## Danio rerio Cobra1 protein (nelfb)

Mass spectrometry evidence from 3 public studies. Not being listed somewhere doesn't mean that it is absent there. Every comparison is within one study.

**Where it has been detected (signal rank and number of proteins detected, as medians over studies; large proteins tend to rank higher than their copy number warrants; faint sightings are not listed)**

* larval trunk [rank 500 of 6800 (1 study)]
* PAC2 cells [rank 3600 of 6400 (1 study)]
* larva [rank 4000 of 6000 (1 study)]